Resuscitation-promoting factor RpfC (rpfC), Mycobacterium tuberculosis

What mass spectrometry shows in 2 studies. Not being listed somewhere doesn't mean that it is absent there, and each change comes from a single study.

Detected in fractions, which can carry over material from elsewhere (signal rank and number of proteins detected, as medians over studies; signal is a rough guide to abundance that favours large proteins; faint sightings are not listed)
  cultured cells, culture medium  #51 of 730 (1 study)

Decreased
  acid stress pH 4.5 vs pH 6.5, in cell lysate of Mycobacterium tuberculosis clinical isolate S169 cultures: quantified only in pH 6.5 (n=3)
  acid stress pH 4.5 vs pH 6.5, in culture filtrate of Mycobacterium tuberculosis clinical isolate S169 cultures: 3× (n=3)